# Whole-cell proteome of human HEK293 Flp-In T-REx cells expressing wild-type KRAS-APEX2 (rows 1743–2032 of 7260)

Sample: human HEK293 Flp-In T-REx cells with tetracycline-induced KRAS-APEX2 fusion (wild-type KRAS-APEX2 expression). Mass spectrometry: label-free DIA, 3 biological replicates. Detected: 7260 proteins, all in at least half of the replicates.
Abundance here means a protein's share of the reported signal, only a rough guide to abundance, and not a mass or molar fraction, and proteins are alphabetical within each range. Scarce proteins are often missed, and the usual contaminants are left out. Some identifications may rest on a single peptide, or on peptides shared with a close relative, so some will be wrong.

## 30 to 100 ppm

| gene | accession | name |
| --- | --- | --- |
| AAAS | Q9NRG9 | Aladin |
| AAMDC | Q9H7C9 | Mth938 domain-containing protein |
| AASS | Q9UDR5 | Alpha-aminoadipic semialdehyde synthase, mitochondrial |
| ADD1 | P35611 | Alpha-adducin |
| ADD3 | Q9UEY8 | Gamma-adducin |
| ADI1 | Q9BV57 | Acireductone dioxygenase |
| ADPRS | Q9NX46 | ADP-ribosylhydrolase ARH3 |
| AFG3L2 | Q9Y4W6 | Mitochondrial inner membrane m-AAA protease component AFG3L2 |
| AGFG1 | P52594 | Arf-GAP domain and FG repeat-containing protein 1 |
| AIF1L | Q9BQI0 | Allograft inflammatory factor 1-like |
| AK1 | P00568 | Adenylate kinase isoenzyme 1 |
| ANKHD1 | Q8IWZ3 | Ankyrin repeat and KH domain-containing protein 1 |
| AP3M1 | Q9Y2T2 | AP-3 complex subunit mu-1 |
| AP3S1 | Q92572 | AP-3 complex subunit sigma-1 |
| ARFGAP1 | Q8N6T3 | ADP-ribosylation factor GTPase-activating protein 1 |
| ARHGEF11 | O15085 | Rho guanine nucleotide exchange factor 11 |
| ARID3A | Q99856 | AT-rich interactive domain-containing protein 3A |
| ARL5B | Q96KC2 | ADP-ribosylation factor-like protein 5B |
| ATP6V0C | P27449 | V-type proton ATPase 16 kDa proteolipid subunit c |
| ATP6V0D1 | P61421 | V-type proton ATPase subunit d 1 |
| BAG4 | O95429 | BAG family molecular chaperone regulator 4 |
| BAZ1B | Q9UIG0 | Tyrosine-protein kinase BAZ1B |
| BCAS2 | O75934 | Pre-mRNA-splicing factor SPF27 |
| BCAT1 | P54687 | Branched-chain-amino-acid aminotransferase, cytosolic |
| BMS1 | Q14692 | Ribosome biogenesis protein BMS1 homolog |
| BOP1 | Q14137 | Ribosome biogenesis protein BOP1 |
| BRD4 | O60885 | Bromodomain-containing protein 4 |
| CADM1 | Q9BY67 | Cell adhesion molecule 1 |
| CAMK2B/CAMK2G/CAMK2D | Q13554 | Calcium/calmodulin-dependent protein kinase type II subunit beta |
| CCDC47 | Q96A33 | PAT complex subunit CCDC47 |
| CD2BP2 | O95400 | CD2 antigen cytoplasmic tail-binding protein 2 |
| CDC42BPB | Q9Y5S2 | Serine/threonine-protein kinase MRCK beta |
| CDIPT | O14735 | CDP-diacylglycerol--inositol 3-phosphatidyltransferase |
| CENPV | Q7Z7K6 | Centromere protein V |
| CENPVL1/CENPVL3/CENPVL2 | A0A0U1RR11 | Centromere protein V-like protein 1 |
| CHAMP1 | Q96JM3 | Chromosome alignment-maintaining phosphoprotein 1 |
| CHMP4A | Q9BY43 | Charged multivesicular body protein 4a |
| CNOT1 | A5YKK6 | CCR4-NOT transcription complex subunit 1 |
| COA3 | Q9Y2R0 | Cytochrome c oxidase assembly factor 3 homolog, mitochondrial |
| COPS2 | P61201 | COP9 signalosome complex subunit 2 |
| COPS8 | Q99627 | COP9 signalosome complex subunit 8 |
| CORO7 | P57737 | Coronin-7 |
| COX17 | Q14061 | Cytochrome c oxidase copper chaperone |
| CTNNA2/CTNNA1 | P26232 | Catenin alpha-2 |
| CTNNBL1 | Q8WYA6 | Beta-catenin-like protein 1 |
| CUL2 | Q13617 | Cullin-2 |
| CUL5 | Q93034 | Cullin-5 |
| CUTA | O60888 | Protein CutA |
| CYB5A | P00167 | Cytochrome b5 |
| CYRIB/CYRIA | Q9NUQ9 | CYFIP-related Rac1 interactor B |
| DAD1 | P61803 | Dolichyl-diphosphooligosaccharide--protein glycosyltransferase subunit DAD1 |
| DBI | P07108 | Acyl-CoA-binding protein |
| DCTN6 | O00399 | Dynactin subunit 6 |
| DCUN1D4/DCUN1D5 | Q92564 | DCN1-like protein 4 |
| DDI2 | Q5TDH0 | Protein DDI1 homolog 2 |
| DDX20 | Q9UHI6 | Probable ATP-dependent RNA helicase DDX20 |
| DDX42 | Q86XP3 | ATP-dependent RNA helicase DDX42 |
| DHX30 | Q7L2E3 | ATP-dependent RNA helicase DHX30 |
| DIABLO | Q9NR28 | Diablo IAP-binding mitochondrial protein |
| DNAJC2 | Q99543 | DnaJ homolog subfamily C member 2 |
| DPH5 | Q9H2P9 | Diphthine methyl ester synthase |
| DPP3 | Q9NY33 | Dipeptidyl peptidase 3 |
| DPP9 | Q86TI2 | Dipeptidyl peptidase 9 |
| DTD1 | Q8TEA8 | D-aminoacyl-tRNA deacylase 1 |
| DUSP3 | P51452 | Dual specificity protein phosphatase 3 |
| DYNLRB1 | Q9NP97 | Dynein light chain roadblock-type 1 |
| EFHD2 | Q96C19 | EF-hand domain-containing protein D2 |
| ELAC2 | Q9BQ52 | Zinc phosphodiesterase ELAC protein 2 |
| ELP1 | O95163 | Elongator complex protein 1 |
| EMC1 | Q8N766 | ER membrane protein complex subunit 1 |
| EML4 | Q9HC35 | Echinoderm microtubule-associated protein-like 4 |
| ENO3 | P13929 | Beta-enolase |
| EPHA2 | P29317 | Ephrin type-A receptor 2 |
| ERCC1 | P07992 | DNA excision repair protein ERCC-1 |
| ESF1 | Q9H501 | ESF1 homolog |
| EXOSC1 | Q9Y3B2 | Exosome complex component CSL4 |
| EXOSC2 | Q13868 | Exosome complex component RRP4 |
| EXOSC3 | Q9NQT5 | Exosome complex component RRP40 |
| EXOSC6 | Q5RKV6 | Exosome complex component MTR3 |
| FAF1 | Q9UNN5 | FAS-associated factor 1 |
| FAF2 | Q96CS3 | FAS-associated factor 2 |
| FAHD1 | Q6P587 | Oxaloacetate tautomerase FAHD1, mitochondrial |
| FAM3C | Q92520 | Protein FAM3C |
| FAM98A | Q8NCA5 | Protein FAM98A |
| FANCI | Q9NVI1 | Fanconi anemia group I protein |
| FBXW11/BTRC | Q9UKB1 | F-box/WD repeat-containing protein 11 |
| FLNC | Q14315 | Filamin-C |
| FYN/YES1/SRC | P06241 | Tyrosine-protein kinase Fyn |
| GALNT2 | Q10471 | Polypeptide N-acetylgalactosaminyltransferase 2 |
| GATAD2B | Q8WXI9 | Transcriptional repressor p66-beta |
| GCA | P28676 | Grancalcin |
| GCAT | O75600 | 2-amino-3-ketobutyrate coenzyme A ligase, mitochondrial |
| GCDH | Q92947 | Glutaryl-CoA dehydrogenase, mitochondrial |
| GCSH | P23434 | Glycine cleavage system H protein, mitochondrial |
| GDE1 | Q9NZC3 | Glycerophosphodiester phosphodiesterase 1 |
| GGA1 | Q9UJY5 | ADP-ribosylation factor-binding protein GGA1 |
| GGA2 | Q9UJY4 | ADP-ribosylation factor-binding protein GGA2 |
| GMPPB | Q9Y5P6 | Mannose-1-phosphate guanylyltransferase catalytic subunit beta |
| GMPR2 | Q9P2T1 | GMP reductase 2 |
| GNAI1 | P63096 | Guanine nucleotide-binding protein G(i) subunit alpha-1 |
| GPD1L | Q8N335 | Glycerol-3-phosphate dehydrogenase 1-like protein |
| GPKOW | Q92917 | G-patch domain and KOW motifs-containing protein |
| GRHPR | Q9UBQ7 | Glyoxylate reductase/hydroxypyruvate reductase |
| GTF2F2 | P13984 | General transcription factor IIF subunit 2 |
| HAGH | Q16775 | Hydroxyacylglutathione hydrolase, mitochondrial |
| HDDC2 | Q7Z4H3 | 5'-deoxynucleotidase HDDC2 |
| HEATR1 | Q9H583 | HEAT repeat-containing protein 1 |
| HEBP2 | Q9Y5Z4 | Heme-binding protein 2 |
| HEXA | P06865 | Beta-hexosaminidase subunit alpha |
| HIBADH | P31937 | 3-hydroxyisobutyrate dehydrogenase, mitochondrial |
| HMBS | P08397 | Porphobilinogen deaminase |
| HMGN5 | P82970 | High mobility group nucleosome-binding domain-containing protein 5 |
| HSDL1 | Q3SXM5 | Inactive hydroxysteroid dehydrogenase-like protein 1 |
| HSDL2 | Q6YN16 | Hydroxysteroid dehydrogenase-like protein 2 |
| HSPA12A | O43301 | Heat shock 70 kDa protein 12A |
| IAH1 | Q2TAA2 | Isoamyl acetate-hydrolyzing esterase 1 homolog |
| IDH2 | P48735 | Isocitrate dehydrogenase [NADP], mitochondrial |
| IKBIP | Q70UQ0 | Inhibitor of nuclear factor kappa-B kinase-interacting protein |
| IPO9 | Q96P70 | Importin-9 |
| IRF2BP2 | Q7Z5L9 | Interferon regulatory factor 2-binding protein 2 |
| KPNA3 | O00505 | Importin subunit alpha-4 |
| KTN1 | Q86UP2 | Kinectin |
| LAMP2 | P13473 | Lysosome-associated membrane glycoprotein 2 |
| LARP4B | Q92615 | La-related protein 4B |
| LAS1L | Q9Y4W2 | Ribosomal biogenesis protein LAS1L |
| LMF2 | Q9BU23 | Lipase maturation factor 2 |
| LNPEP | Q9UIQ6 | Leucyl-cystinyl aminopeptidase |
| LRRFIP1 | Q32MZ4 | Leucine-rich repeat flightless-interacting protein 1 |
| LUC7L | Q9NQ29 | Putative RNA-binding protein Luc7-like 1 |
| LYAR | Q9NX58 | Cell growth-regulating nucleolar protein |
| LYRM7 | Q5U5X0 | Complex III assembly factor LYRM7 |
| MAP2K4 | P45985 | Dual specificity mitogen-activated protein kinase kinase 4 |
| MAP3K7 | O43318 | Mitogen-activated protein kinase kinase kinase 7 |
| MDC1 | Q14676 | Mediator of DNA damage checkpoint protein 1 |
| MDK | P21741 | Midkine |
| MFAP1 | P55081 | Microfibrillar-associated protein 1 |
| MLEC | Q14165 | Malectin |
| MMTAG2 | Q9BU76 | Multiple myeloma tumor-associated protein 2 |
| MOB4 | Q9Y3A3 | MOB-like protein phocein |
| MOGS | Q13724 | Mannosyl-oligosaccharide glucosidase |
| MORF4L2 | Q15014 | Mortality factor 4-like protein 2 |
| MRE11 | P49959 | Double-strand break repair protein MRE11 |
| MRPL1 | Q9BYD6 | Large ribosomal subunit protein uL1m |
| MRPL20 | Q9BYC9 | Large ribosomal subunit protein bL20m |
| MRPL22 | Q9NWU5 | Large ribosomal subunit protein uL22m |
| MRPL23 | Q16540 | Large ribosomal subunit protein uL23m |
| MRPL47 | Q9HD33 | Large ribosomal subunit protein uL29m |
| MRPL50 | Q8N5N7 | Large ribosomal subunit protein mL50 |
| MRPL54 | Q6P161 | Large ribosomal subunit protein mL54 |
| MRPS16 | Q9Y3D3 | Small ribosomal subunit protein bS16m |
| MRPS17 | Q9Y2R5 | Small ribosomal subunit protein uS17m |
| MRPS22 | P82650 | Small ribosomal subunit protein mS22 |
| MRPS26 | Q9BYN8 | Small ribosomal subunit protein mS26 |
| MRPS27 | Q92552 | Small ribosomal subunit protein mS27 |
| MRPS31 | Q92665 | Small ribosomal subunit protein mS31 |
| MRPS7 | Q9Y2R9 | Small ribosomal subunit protein uS7m |
| MTA1 | Q13330 | Metastasis-associated protein MTA1 |
| MYO6 | Q9UM54 | Unconventional myosin-VI |
| NAA25 | Q14CX7 | N-alpha-acetyltransferase 25, NatB auxiliary subunit |
| NCAPH | Q15003 | Condensin complex subunit 2 |
| NCBP2 | P52298 | Nuclear cap-binding protein subunit 2 |
| NCLN | Q969V3 | BOS complex subunit NCLN |
| NDUFS3 | O75489 | NADH dehydrogenase [ubiquinone] iron-sulfur protein 3, mitochondrial |
| NDUFS4 | O43181 | NADH dehydrogenase [ubiquinone] iron-sulfur protein 4, mitochondrial |
| NDUFS5 | O43920 | NADH dehydrogenase [ubiquinone] iron-sulfur protein 5 |
| NDUFV3 | P56181 | NADH dehydrogenase [ubiquinone] flavoprotein 3, mitochondrial |
| NFYC | Q13952 | Nuclear transcription factor Y subunit gamma |
| NIFK | Q9BYG3 | MKI67 FHA domain-interacting nucleolar phosphoprotein |
| NLE1 | Q9NVX2 | Notchless protein homolog 1 |
| NOL7 | Q9UMY1 | U3 small nucleolar RNA-associated protein NOL7 |
| NPLOC4 | Q8TAT6 | Nuclear protein localization protein 4 homolog |
| NR3C1 | P04150 | Glucocorticoid receptor |
| NSA2 | O95478 | Ribosome biogenesis protein NSA2 homolog |
| NT5DC2 | Q9H857 | 5'-nucleotidase domain-containing protein 2 |
| NUP153 | P49790 | Nuclear pore complex protein Nup153 |
| NUP37 | Q8NFH4 | Nucleoporin Nup37 |
| NUP62 | P37198 | Nuclear pore glycoprotein p62 |
| NUP85 | Q9BW27 | Nuclear pore complex protein Nup85 |
| OGFOD1 | Q8N543 | Prolyl 3-hydroxylase OGFOD1 |
| OSTC | Q9NRP0 | Oligosaccharyltransferase complex subunit OSTC |
| OXSR1 | O95747 | Serine/threonine-protein kinase OSR1 |
| PAXX | Q9BUH6 | Protein PAXX |
| PCIF1 | Q9H4Z3 | mRNA (2'-O-methyladenosine-N(6)-)-methyltransferase |
| PDHX | O00330 | Pyruvate dehydrogenase protein X component, mitochondrial |
| PDK3 | Q15120 | [Pyruvate dehydrogenase (acetyl-transferring)] kinase isozyme 3, mitochondrial |
| PDPK1 | O15530 | 3-phosphoinositide-dependent protein kinase 1 |
| PDXK | O00764 | Pyridoxal kinase |
| PEA15 | Q15121 | Astrocytic phosphoprotein PEA-15 |
| PELP1 | Q8IZL8 | Proline-, glutamic acid- and leucine-rich protein 1 |
| PFDN4 | Q9NQP4 | Prefoldin subunit 4 |
| PHC2 | Q8IXK0 | Polyhomeotic-like protein 2 |
| PINX1 | Q96BK5 | PIN2/TERF1-interacting telomerase inhibitor 1 |
| PIP4K2B | P78356 | Phosphatidylinositol 5-phosphate 4-kinase type-2 beta |
| PITHD1 | Q9GZP4 | PITH domain-containing protein 1 |
| PLOD1 | Q02809 | Procollagen-lysine,2-oxoglutarate 5-dioxygenase 1 |
| POFUT1 | Q9H488 | GDP-fucose protein O-fucosyltransferase 1 |
| POLDIP3 | Q9BY77 | Polymerase delta-interacting protein 3 |
| POLR2B | P30876 | DNA-directed RNA polymerase II subunit RPB2 |
| POLR2G | P62487 | DNA-directed RNA polymerase II subunit RPB7 |
| POR | P16435 | NADPH--cytochrome P450 reductase |
| PPM1B/PPM1A | O75688 | Protein phosphatase 1B |
| PPME1 | Q9Y570 | Protein phosphatase methylesterase 1 |
| PRAF2 | O60831 | PRA1 family protein 2 |
| PRPF3 | O43395 | U4/U6 small nuclear ribonucleoprotein Prp3 |
| PRPF31 | Q8WWY3 | U4/U6 small nuclear ribonucleoprotein Prp31 |
| PSMG2 | Q969U7 | Proteasome assembly chaperone 2 |
| PTCD3 | Q96EY7 | Small ribosomal subunit protein mS39 |
| PTPN1 | P18031 | Tyrosine-protein phosphatase non-receptor type 1 |
| PTRHD1 | Q6GMV3 | Putative peptidyl-tRNA hydrolase PTRHD1 |
| PWP1 | Q13610 | Periodic tryptophan protein 1 homolog |
| QNG1 | Q5T6V5 | Queuosine 5'-phosphate N-glycosylase/hydrolase |
| RABL6 | Q3YEC7 | Rab-like protein 6 |
| RACGAP1 | Q9H0H5 | Rac GTPase-activating protein 1 |
| RALA/RALB | P11233 | Ras-related protein Ral-A |
| RANBP3 | Q9H6Z4 | Ran-binding protein 3 |
| RBBP5 | Q15291 | Retinoblastoma-binding protein 5 |
| RBM10 | P98175 | RNA-binding protein 10 |
| RBM17 | Q96I25 | Splicing factor 45 |
| RBM22 | Q9NW64 | Pre-mRNA-splicing factor RBM22 |
| RBM28 | Q9NW13 | RNA-binding protein 28 |
| RBM34 | P42696 | RNA-binding protein 34 |
| REXO2 | Q9Y3B8 | Oligoribonuclease, mitochondrial |
| RFC3 | P40938 | Replication factor C subunit 3 |
| RHEB | Q15382 | GTP-binding protein Rheb |
| RHOG | P84095 | Rho-related GTP-binding protein RhoG |
| ROMO1 | P60602 | Reactive oxygen species modulator 1 |
| RP2 | O75695 | Protein XRP2 |
| SACM1L | Q9NTJ5 | Phosphatidylinositol-3-phosphatase SAC1 |
| SAFB2 | Q14151 | Scaffold attachment factor B2 |
| SAMHD1 | Q9Y3Z3 | Deoxynucleoside triphosphate triphosphohydrolase SAMHD1 |
| SCAMP3 | O14828 | Secretory carrier-associated membrane protein 3 |
| SCML2 | Q9UQR0 | Sex comb on midleg-like protein 2 |
| SEC11A | P67812 | Signal peptidase complex catalytic subunit SEC11A |
| SEC23A | Q15436 | Protein transport protein Sec23A |
| SEC24C | P53992 | Protein transport protein Sec24C |
| SEC63 | Q9UGP8 | Translocation protein SEC63 homolog |
| SELENBP1 | Q13228 | Methanethiol oxidase |
| SETD3 | Q86TU7 | Actin-histidine N-methyltransferase |
| SLC3A2 | P08195 | Amino acid transporter heavy chain SLC3A2 |
| SMN1 | Q16637 | Survival motor neuron protein |
| SNRNP40 | Q96DI7 | U5 small nuclear ribonucleoprotein 40 kDa protein |
| SNX1 | Q13596 | Sorting nexin-1 |
| SNX12 | Q9UMY4 | Sorting nexin-12 |
| SNX27 | Q96L92 | Sorting nexin-27 |
| SPC24 | Q8NBT2 | Kinetochore protein Spc24 |
| STAT3 | P40763 | Signal transducer and activator of transcription 3 |
| SUPT6H | Q7KZ85 | Transcription elongation factor SPT6 |
| SURF6 | O75683 | Surfeit locus protein 6 |
| SYNGR1 | O43759 | Synaptogyrin-1 |
| TAPBP | O15533 | Tapasin |
| THOC2 | Q8NI27 | THO complex subunit 2 |
| THOC3 | Q96J01 | THO complex subunit 3 |
| THUMPD1 | Q9NXG2 | THUMP domain-containing protein 1 |
| THUMPD3 | Q9BV44 | tRNA (guanine(6)-N(2))-methyltransferase THUMP3 |
| TIMM17B | O60830 | Mitochondrial import inner membrane translocase subunit Tim17-B |
| TMED4 | Q7Z7H5 | Transmembrane emp24 domain-containing protein 4 |
| TMED7 | Q9Y3B3 | Transmembrane emp24 domain-containing protein 7 |
| TMT1A | Q9H8H3 | Thiol S-methyltransferase TMT1A |
| TNKS1BP1 | Q9C0C2 | 182 kDa tankyrase-1-binding protein |
| TNPO3 | Q9Y5L0 | Transportin-3 |
| TOMM70 | O94826 | Mitochondrial import receptor subunit TOM70 |
| TPMT | P51580 | Thiopurine S-methyltransferase |
| TPR | P12270 | Nucleoprotein TPR |
| TWF1 | Q12792 | Twinfilin-1 |
| UBA3 | Q8TBC4 | NEDD8-activating enzyme E1 catalytic subunit |
| UBL4A | P11441 | Ubiquitin-like protein 4A |
| UCHL3 | P15374 | Ubiquitin carboxyl-terminal hydrolase isozyme L3 |
| UFL1 | O94874 | E3 UFM1-protein ligase 1 |
| UGDH | O60701 | UDP-glucose 6-dehydrogenase |
| UMPS | P11172 | Uridine 5'-monophosphate synthase |
| UNC45A | Q9H3U1 | Protein unc-45 homolog A |
| UQCRH | P07919 | Cytochrome b-c1 complex subunit 6, mitochondrial |
| URB1 | O60287 | Nucleolar pre-ribosomal-associated protein 1 |
| USP11 | P51784 | Ubiquitin carboxyl-terminal hydrolase 11 |
| UTP18 | Q9Y5J1 | U3 small nucleolar RNA-associated protein 18 homolog |
| VAMP8 | Q9BV40 | Vesicle-associated membrane protein 8 |
| VMA21 | Q3ZAQ7 | Vacuolar ATPase assembly integral membrane protein VMA21 |
| VPS25 | Q9BRG1 | Vacuolar protein-sorting-associated protein 25 |
| VPS4A | Q9UN37 | Vacuolar protein sorting-associated protein 4A |
| WDR43 | Q15061 | WD repeat-containing protein 43 |
| WDR44 | Q5JSH3 | WD repeat-containing protein 44 |
| YBEY | P58557 | Endoribonuclease YbeY |
| YKT6 | O15498 | Synaptobrevin homolog YKT6 |
| YY2/YY1 | O15391 | Transcription factor YY2 |
| ZC3H11A/ZC3H11B/ZC3H11C | O75152 | Zinc finger CCCH domain-containing protein 11A |
| ZC3H18 | Q86VM9 | Zinc finger CCCH domain-containing protein 18 |
| ZC3HC1 | Q86WB0 | Zinc finger C3HC-type protein 1 |
| ZFR | Q96KR1 | Zinc finger RNA-binding protein |
| ZMYM2 | Q9UBW7 | Zinc finger MYM-type protein 2 |
| ZYX | Q15942 | Zyxin |